## Cenpn – Centromere protein N in Mus musculus

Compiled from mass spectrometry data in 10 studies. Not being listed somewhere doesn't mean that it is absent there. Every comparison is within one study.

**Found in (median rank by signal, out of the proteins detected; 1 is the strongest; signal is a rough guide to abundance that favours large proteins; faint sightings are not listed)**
round spermatids [no. 4600 of 7000 (1 study)]
spermatocytes [no. 4600 of 7000 (1 study)]
pluripotent stem cells [no. 4700 of 7000 (1 study)]

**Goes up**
2i + LIF medium vs serum + LIF medium — chromatin purified by SPACE from 46C mouse embryonic stem cells — 1.6× (n=2)
zygotene vs leptotene spermatocytes — sorted male germ cells from mouse testis — 1.6× (n=3)

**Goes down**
Myc knockout vs control — splenic follicular B cells from mice, sorted and activated in culture with anti-IgM and IL-4 for 24 h — quantified only in Control (n=3)
FOXK1 overexpression vs empty vector, both activated with CD3/CD28 for 48 h — primary CD4+ T cells from mice transduced with a Foxk1 vector vs primary CD4+ T cells from mice transduced with an empty vector — 1.5× (n=4)
wild-type C. rodentium-attached cells (6 dpi) vs uninfected — EpCAM+ colonic epithelial cells sorted from distal colon of C57BL/6 mice — 1.6× (n=3)
CRM12 C. rodentium-attached cells (6 dpi) vs uninfected — EpCAM+ colonic epithelial cells sorted from distal colon of C57BL/6 mice — 1.3× (n=3)
LPS vs untreated, in ROSA control knockout cells — RAW264.7-Dox-Cas9 mouse macrophage cells with Cas9 induced by doxycycline — 6.2× (n=3)
4 weeks vs 1 week of age — spleen of C57BL/6J mice — 1.8× (n=10)

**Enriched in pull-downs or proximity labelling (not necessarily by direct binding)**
flow-sorted mitotic chromosomes vs mitotic lysate pellet — mitotic lysate pellet of metaphase-arrested mouse E14Tg2a embryonic stem cells — 6× (n=3)

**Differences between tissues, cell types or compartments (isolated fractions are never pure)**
nucleus vs whole cell input — mouse neural stem cells — 6.5× higher (n=4)